== Proteins of human anterior lens capsule from cataract patients without exfoliation [1-269 of 539] ==

These anterior lens capsule flaps were removed by capsulorhexis during routine cataract surgery in patients without exfoliation syndrome. Adherent epithelial cells were removed with deoxycholate before analysis, so the material is essentially the lens basement membrane.

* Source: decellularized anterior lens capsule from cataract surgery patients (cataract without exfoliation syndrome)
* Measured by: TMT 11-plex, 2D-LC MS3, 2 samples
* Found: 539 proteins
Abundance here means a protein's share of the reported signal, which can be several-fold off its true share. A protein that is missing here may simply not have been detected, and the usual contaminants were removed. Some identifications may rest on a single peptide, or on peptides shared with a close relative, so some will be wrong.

1. TIMP3 [P35625]  24%
2. CXCL14 [O95715]  11%
3. COL4A2 [P08572]  9.4%
4. CLU [P10909]  6.2%
5. COL4A4 [P53420]  5.3%
6. COL4A1 [P02462]  4.8%
7. LAMA5 [O15230]  2.4%
8. VTN [P04004]  2.3%
9. LAMB2 [P55268]  2.3%
10. LAMC1 [P11047]  2%
11. COL4A3 [Q01955]  2%
12. CHST14 [Q8NCH0]  1.5%
13. NID1 [P14543]  1.5%
14. HSPG2 [P98160]  1.4%
15. APOE [P02649]  1.2%
16. COL5A1 [P20908]  0.97%
17. MGAT1 [P26572]  0.9%
18. COL18A1 [P39060]  0.78%
19. PAPLN [O95428]  0.76%
20. TGFBI [Q15582]  0.72%
21. COL5A2 [P05997]  0.68%
22. OPTC [Q9UBM4]  0.61%
23. CHRDL1 [Q9BU40]  0.61%
24. ALB [P02768]  0.6%
25. PRELP [P51888]  0.55%
26. CRYAB [P02511]  0.52%
27. CPA6 [Q8N4T0]  0.51%
28. CLEC18A [A5D8T8]  0.5%
29. ADAMTSL5 [Q6ZMM2]  0.47%
30. CHADL [Q6NUI6]  0.46%
31. PTGDS [P41222]  0.44%
32. LAMB1 [P07942]  0.34%
33. COL4A5 [P29400]  0.32%
34. COL4A6 [Q14031]  0.3%
35. PRSS56 [P0CW18]  0.28%
36. HTRA1 [Q92743]  0.28%
37. DIPK2A [Q8NDZ4]  0.28%
38. NID2 [Q14112]  0.27%
39. GAL3ST3 [Q96A11]  0.27%
40. GPX3 [P22352]  0.24%
41. LGI1 [O95970]  0.23%
42. PPM1L [Q5SGD2]  0.23%
43. ANXA2 [P07355]  0.22%
44. RBP3 [P10745]  0.21%
45. DSP [P15924]  0.21%
46. MFGE8 [Q08431]  0.21%
47. GAPDH [P04406]  0.19%
48. GPNMB [Q14956]  0.18%
49. H4C1 [P62805]  0.18%
50. APCS [P02743]  0.17%
51. AGRN [O00468]  0.17%
52. SEMA3B [Q13214]  0.16%
53. LIPC [P11150]  0.16%
54. TFPI2 [P48307]  0.15%
55. GANAB [Q14697]  0.14%
56. ADAMTS5 [Q9UNA0]  0.14%
57. FBN1 [P35555]  0.13%
58. LRIT1 [Q9P2V4]  0.11%
59. CEMIP [Q8WUJ3]  0.098%
60. LOXL1 [Q08397]  0.096%
61. LGI4 [Q8N135]  0.096%
62. H3-3A [P84243]  0.095%
63. CTSF [Q9UBX1]  0.095%
64. AHNAK [Q09666]  0.094%
65. VIM [P08670]  0.093%
66. S100A9 [P06702]  0.091%
67. OAF [Q86UD1]  0.087%
68. ENO1 [P06733]  0.087%
69. PRSS23 [O95084]  0.086%
70. C4B [P0C0L5]  0.086%
71. FBLN7 [Q53RD9]  0.081%
72. CHST7 [Q9NS84]  0.081%
73. GALC [P54803]  0.08%
74. DIPK1B [Q5VUD6]  0.08%
75. LYZ [P61626]  0.078%
76. METRN [Q9UJH8]  0.078%
77. B3GALT1 [Q9Y5Z6]  0.078%
78. CNTNAP1 [P78357]  0.074%
79. ANXA1 [P04083]  0.073%
80. TKT [P29401]  0.072%
81. WNT10A [Q9GZT5]  0.071%
82. SEMA3F [Q13275]  0.07%
83. CHST12 [Q9NRB3]  0.068%
84. ITIH5 [Q86UX2]  0.066%
85. FRZB [Q92765]  0.066%
86. OLFML3 [Q9NRN5]  0.065%
87. DIPK1C [Q0P6D2]  0.065%
88. SERPINE2 [P07093]  0.062%
89. LMNA [P02545]  0.062%
90. CXCL12 [P48061]  0.062%
91. PRSS35 [Q8N3Z0]  0.058%
92. METRNL [Q641Q3]  0.058%
93. JUP [P14923]  0.058%
94. ALDOA [P04075]  0.054%
95. S100A8 [P05109]  0.052%
96. WNT6 [Q9Y6F9]  0.052%
97. SFRP2 [Q96HF1]  0.052%
98. EEF1A1 [P68104]  0.049%
99. LTF [P02788]  0.048%
100. WSCD1 [Q658N2]  0.046%
101. CPZ [Q66K79]  0.046%
102. LGALS1 [P09382]  0.045%
103. SCUBE3 [Q8IX30]  0.044%
104. MEST [Q5EB52]  0.044%
105. CTSD [P07339]  0.044%
106. THSD4 [Q6ZMP0]  0.044%
107. WNT2B [Q93097]  0.042%
108. IL17D [Q8TAD2]  0.042%
109. FBLN1 [P23142]  0.042%
110. SEMA3G [Q9NS98]  0.042%
111. ACTC1 [P68032]  0.039%
112. PLOD1 [Q02809]  0.039%
113. H1-4 [P10412]  0.038%
114. APOD [P05090]  0.037%
115. SFRP1 [Q8N474]  0.034%
116. PKM [P14618]  0.034%
117. LEFTY2 [O00292]  0.033%
118. MFAP2 [P55001]  0.033%
119. TINAGL1 [Q9GZM7]  0.033%
120. GBA1 [P04062]  0.033%
121. CTSB [P07858]  0.032%
122. AHSG [P02765]  0.031%
123. TPP1 [O14773]  0.031%
124. NQO1 [P15559]  0.031%
125. GSN [P06396]  0.03%
126. PGK1 [P00558]  0.03%
127. LTBP2 [Q14767]  0.029%
128. VEGFB [P49765]  0.029%
129. SEMA3C [Q99985]  0.029%
130. HEXB [P07686]  0.029%
131. GAL3ST4 [Q96RP7]  0.029%
132. S100A4 [P26447]  0.027%
133. WNT7B [P56706]  0.027%
134. GDF11 [O95390]  0.027%
135. FRAS1 [Q86XX4]  0.027%
136. SFRP5 [Q5T4F7]  0.027%
137. PLA2G2A [P14555]  0.026%
138. UBB [P0CG47]  0.026%
139. HBA1 [P69905]  0.026%
140. IGHG1 [P01857]  0.026%
141. BCAM [P50895]  0.025%
142. EMILIN1 [Q9Y6C2]  0.025%
143. ACTB [P60709]  0.025%
144. TNFRSF11B [O00300]  0.024%
145. CONT_071 – (M34225) cytokeratin 8  0.024%
146. CRYBB2 [P43320]  0.024%
147. PRDX2 [P32119]  0.024%
148. BLMH [Q13867]  0.024%
149. WSCD2 [Q2TBF2]  0.024%
150. PPIA [P62937]  0.024%
151. PCSK5 [Q92824]  0.023%
152. HSPB1 [P04792]  0.023%
153. CRYAA [P02489]  0.023%
154. OLFM3 [Q96PB7]  0.023%
155. LOXL4 [Q96JB6]  0.022%
156. B3GALT6 [Q96L58]  0.022%
157. AZGP1 [P25311]  0.022%
158. RNASE4 [P34096]  0.021%
159. LFNG [Q8NES3]  0.021%
160. PRDX1 [Q06830]  0.021%
161. ITM2B [Q9Y287]  0.021%
162. ITM2C [Q9NQX7]  0.02%
163. A2ML1 [A8K2U0]  0.02%
164. HS6ST1 [O60243]  0.02%
165. GXYLT2 [A0PJZ3]  0.019%
166. SBSPON [Q8IVN8]  0.019%
167. WNT7A [O00755]  0.019%
168. FUT3 [P21217]  0.019%
169. CTSH [P09668]  0.019%
170. APOC1 [P02654]  0.019%
171. SERPINC1 [P01008]  0.019%
172. CRY2 [Q49AN0]  0.019%
173. FKRP [Q9H9S5]  0.019%
174. ANXA6 [P08133]  0.019%
175. CDH1 [P12830]  0.019%
176. RS1 [O15537]  0.018%
177. ARG1 [P05089]  0.018%
178. GSDMA [Q96QA5]  0.018%
179. WNT5A [P41221]  0.018%
180. LTBP1 [Q14766]  0.018%
181. ITIH4 [Q14624]  0.018%
182. RAC1 [P63000]  0.018%
183. PCSK6 [P29122]  0.017%
184. GALNT10 [Q86SR1]  0.017%
185. HS3ST1 [O14792]  0.017%
186. A2M [P01023]  0.017%
187. PDGFB [P01127]  0.017%
188. HP [P00738]  0.017%
189. LDHA [P00338]  0.017%
190. PRG4 [Q92954]  0.016%
191. F5 [P12259]  0.016%
192. CHRD [Q9H2X0]  0.016%
193. APRT [P07741]  0.016%
194. CCDC3 [Q9BQI4]  0.016%
195. GDF15 [Q99988]  0.015%
196. MAN1A1 [P33908]  0.015%
197. F2 [P00734]  0.015%
198. FN1 [P02751]  0.015%
199. ADAMTS16 [Q8TE57]  0.015%
200. TNFSF13 [O75888]  0.015%
201. GLA [P06280]  0.015%
202. PGD [P52209]  0.015%
203. LOXL2 [Q9Y4K0]  0.014%
204. FABP5 [Q01469]  0.014%
205. ITIH2 [P19823]  0.014%
206. CTSA [P10619]  0.014%
207. SOSTDC1 [Q6X4U4]  0.014%
208. MUCL1 [Q96DR8]  0.014%
209. SPOCK3 [Q9BQ16]  0.013%
210. FJX1 [Q86VR8]  0.013%
211. PMEL [P40967]  0.013%
212. IGLL5 [B9A064]  0.013%
213. HBB [P68871]  0.013%
214. ARF3 [P61204]  0.013%
215. SERPINA1 [P01009]  0.013%
216. ARSI [Q5FYB1]  0.013%
217. TSKU [Q8WUA8]  0.013%
218. LGALS7 [P47929]  0.013%
219. WIF1 [Q9Y5W5]  0.013%
220. HSPA1A [P0DMV8]  0.013%
221. HNRNPC [P07910]  0.013%
222. C17orf58 [Q2M2W7]  0.012%
223. RAB4B [P61018]  0.012%
224. CPXM2 [Q8N436]  0.012%
225. PKP1 [Q13835]  0.012%
226. CTSZ [Q9UBR2]  0.012%
227. TXN [P10599]  0.012%
228. F9 [P00740]  0.012%
229. H2BC11 [P06899]  0.011%
230. TTR [P02766]  0.011%
231. LTBP3 [Q9NS15]  0.011%
232. SPARCL1 [Q14515]  0.011%
233. QSOX1 [O00391]  0.011%
234. ATP1A1 [P05023]  0.011%
235. MAMDC2 [Q7Z304]  0.011%
236. GOLGA3 [Q08378]  0.011%
237. DCT [P40126]  0.011%
238. PRCP [P42785]  0.011%
239. GAS6 [Q14393]  0.01%
240. APP [P05067]  0.01%
241. IGFBP7 [Q16270]  0.01%
242. SERPINF1 [P36955]  0.01%
243. CAT [P04040]  0.01%
244. TOR1B [O14657]  0.0099%
245. COL11A2 [P13942]  0.0099%
246. MMP28 [Q9H239]  0.0099%
247. CRYGS [P22914]  0.0099%
248. IGFALS [P35858]  0.0098%
249. PCOLCE2 [Q9UKZ9]  0.0097%
250. IGFBP5 [P24593]  0.0097%
251. HMCN1 [Q96RW7]  0.0095%
252. VWA1 [Q6PCB0]  0.0094%
253. COL26A1 [Q96A83]  0.0093%
254. FGA [P02671]  0.0092%
255. C3 [P01024]  0.0091%
256. FUCA2 [Q9BTY2]  0.0086%
257. GLB1 [P16278]  0.0086%
258. VIT [Q6UXI7]  0.0086%
259. VIL1 [P09327]  0.0085%
260. TIMP1 [P01033]  0.0085%
261. IGHA1 [P01876]  0.0084%
262. VDAC2 [P45880]  0.0084%
263. AMBP [P02760]  0.0083%
264. RAB1B [Q9H0U4]  0.0083%
265. LRRN2 [O75325]  0.0083%
266. COL5A3 [P25940]  0.0082%
267. CBR1 [P16152]  0.0081%
268. CRTAC1 [Q9NQ79]  0.008%
269. CD9 [P21926]  0.008%

TIMP3, the chemokine CXCL14 and the collagen IV chains lead the list, followed by laminins, nidogen and perlecan, as expected for a basement membrane. Small amounts of albumin and alpha-crystallin B likely come from aqueous humor and residual lens cells.